## Pdcd6ip Programmed cell death 6-interacting protein in Rattus norvegicus

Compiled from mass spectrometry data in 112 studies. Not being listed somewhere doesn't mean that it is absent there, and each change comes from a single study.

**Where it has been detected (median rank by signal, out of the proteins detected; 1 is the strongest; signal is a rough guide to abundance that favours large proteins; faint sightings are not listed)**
  prostate: no. 160 of 3900 (1 study)
  Sertoli cells: no. 200 of 4400 (1 study)
  spermatocytes: no. 200 of 4300 (1 study)
  lateral septum: no. 200 of 3800 (1 study)
  cardiomyocyte-neuron co-culture: no. 160 of 2500 (1 study)
  spermatids: no. 210 of 4200 (1 study)
  medial prefrontal cortex: no. 260 of 4500 (1 study)
  neurointermediate lobe of pituitary: no. 340 of 7400 (2 studies, 290 to 380)
  R28 cells: no. 290 of 4200 (1 study)
  cardiac fibroblasts: no. 250 of 2800 (1 study)
  urine: no. 240 of 1900 (1 study)
  NR8383 cells: no. 330 of 3700 (2 studies, 260 to 400)
  bronchoalveolar lavage fluid: no. 180 of 1100 (1 study)
  INS-1 832/13 cells: no. 320 of 3200 (1 study)
  cardiomyocytes: no. 360 of 3500 (4 studies, 220 to 1100)
  RCS cells: no. 390 of 3400 (1 study)
  thymus: no. 440 of 3800 (1 study)
  primitive heart tube: no. 630 of 7100 (1 study)
  right atrium: no. 570 of 5700 (1 study)
  left atrium: no. 570 of 5600 (1 study)
  trigeminal ganglion: no. 530 of 4800 (1 study)
  NR8383 macrophages: no. 300 of 1300 (1 study)
  colon: no. 360 of 1800 (1 study)
  astrocytes: no. 410 of 2200 (2 studies, 320 to 500)
  medial amygdala: no. 610 of 4500 (1 study)
  heart primordium: no. 780 of 7200 (1 study)
  left ventricle: no. 690 of 5400 (1 study)
  INS-1E cells: no. 750 of 6300 (2 studies, 310 to 1200)
  INS-1 cells: no. 680 of 5000 (1 study)
  right ventricle: no. 700 of 5300 (1 study)
  spleen: no. 510 of 2600 (1 study)
  cochlea: no. 450 of 2000 (1 study)
  testis: no. 560 of 3000 (4 studies, 460 to 660)
  hippocampus: no. 660 of 4200 (10 studies, middle half 500 to 870)
  liver microtissues: no. 310 of 880 (1 study)
  kidney tubules: no. 830 of 5900 (1 study)
  cerebrospinal fluid: no. 340 of 990 (1 study)
  skin: no. 300 of 780 (1 study)
  glomerulus: no. 870 of 6200 (1 study)
  PC12 cells: no. 660 of 3600 (3 studies, 390 to 1500)
  cerebellar white matter: no. 780 of 4900 (1 study)
  kidney: no. 720 of 4000 (6 studies, 480 to 970)
  frontal cortex: no. 870 of 5800 (2 studies, 540 to 1200)
  bone marrow mesenchymal stromal cells: no. 990 of 7300 (1 study)
  submandibular gland: no. 790 of 4700 (1 study)
  lung: no. 840 of 5100 (3 studies, 570 to 1200)
  liver: no. 660 of 3000 (14 studies, middle half 560 to 820)
  cerebellum molecular layer: no. 910 of 5100 (1 study)
  brain: no. 740 of 3200 (9 studies, middle half 720 to 880)
  oligodendrocyte precursor cells: no. 780 of 3400 (1 study)
  neocortex: no. 760 of 3300 (1 study)
  cortical neurons: no. 920 of 4700 (1 study)
  heart left ventricle: no. 790 of 3300 (4 studies, 280 to 1600)
  heart ventricle: no. 640 of 2100 (1 study)
  nucleus accumbens: no. 1100 of 5900 (2 studies, 340 to 1900)
  C6 cells: no. 550 of 1300 (1 study)
  spinal cord: no. 1100 of 5500 (4 studies, 1000 to 1500)
  heart: no. 840 of 3100 (12 studies, middle half 710 to 1000)
  cultured neuronal cells: no. 1200 of 6300 (1 study)
  skeletal muscle: no. 860 of 2600 (2 studies, 690 to 1000)
  biotube graft: no. 680 of 1600 (1 study)
  muscle: no. 720 of 1400 (1 study)
  spinal dorsal horn: no. 800 of 1700 (1 study)
  plantaris muscle: no. 670 of 1100 (1 study)
  ovary: no. 1100 of 2400 (1 study)
  cerebral cortex: no. 1400 of 3900 (1 study)
  primary hepatocytes: no. 1100 of 2200 (1 study)
  atrial cardiomyocytes: no. 1600 of 4400 (1 study)
  visual cortex: no. 1100 of 1900 (1 study)

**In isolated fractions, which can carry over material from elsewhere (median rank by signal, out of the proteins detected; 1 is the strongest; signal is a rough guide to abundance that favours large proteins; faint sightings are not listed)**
  C6 cells, extracellular vesicles: no. 6 of 140 (1 study)
  adrenal cortex, extracellular matrix: no. 50 of 170 (1 study)
  L6 myoblasts, membranes: no. 310 of 6200 (1 study)
  NR8383 cells, culture medium: no. 140 of 780 (1 study)
  cultured neurons, membranes: no. 240 of 2300 (1 study)
  right ventricle, mitochondria: no. 280 of 2500 (1 study)
  frontal cortex, synaptosomes: no. 540 of 6700 (1 study)
  hippocampus, synaptoneurosomes: no. 460 of 3800 (1 study)
  INS-1E cells, cytoplasm: no. 620 of 6800 (1 study)
  PC12 cells, culture medium: no. 400 of 1900 (1 study)
  juxtamedullary renal cortex, depleted of abundant proteins: no. 360 of 1500 (1 study)
  cultured neuronal cells, culture medium: no. 540 of 2900 (1 study)
  outer renal cortex, depleted of abundant proteins: no. 400 of 1500 (1 study)
  prefrontal cortex, synaptosomes: no. 490 of 1800 (1 study)

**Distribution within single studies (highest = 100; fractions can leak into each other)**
  fractions of INS-1E cells: cytoplasm 100, whole 36, nucleus 6, membranes 3

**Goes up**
  VAMP7 knockout vs wild type — secreted proteins in the culture medium of rat PC12 cells — 5x (n=3)

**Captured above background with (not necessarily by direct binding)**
  biotinylated (+H2O2) vs non-activated (-H2O2) Cavβ2b-APEX2 pull-down — streptavidin pull-downs from adult rat cardiomyocytes expressing Cavβ2b-V5-APEX2, treated with biotin-phenol — quantified only in with H2O2 (n=3)

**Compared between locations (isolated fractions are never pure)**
  outer fraction vs inner fraction — decellularized extracellular matrix from adult Sprague-Dawley rat adrenal cortex — 2.3x lower (n=6)
  cardiac fibroblasts vs cardiomyocytes — Rattus norvegicus — 1.6x higher (n=3)
  cytoplasm vs total lysate — Rattus norvegicus INS-1E cells — 2.1x higher (n=3)
  membrane fraction vs total lysate — Rattus norvegicus INS-1E cells — 17x lower (n=3)
  nucleus vs total lysate — Rattus norvegicus INS-1E cells — 6.8x lower (n=3)
  leg muscle vs kidney — Rattus norvegicus — 1.6x lower (n=4)
  testis vs liver, both fresh frozen — Rattus norvegicus — 1.7x higher (n=4)